## E3 ubiquitin-protein ligase (DTX3L), Sus scrofa

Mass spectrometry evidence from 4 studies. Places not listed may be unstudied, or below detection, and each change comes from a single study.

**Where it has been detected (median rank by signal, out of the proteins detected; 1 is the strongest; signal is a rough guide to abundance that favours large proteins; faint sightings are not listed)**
stomach pylorus [rank 1900 of 3000 (1 study)]
proximal colon [rank 2300 of 3500 (1 study)]
pancreas [rank 3300 of 6900 (1 study)]
jejunum [rank 2400 of 3500 (1 study)]
pancreatic ductal organoids [rank 4000 of 8300 (1 study)]
lung [rank 4100 of 6100 (1 study)]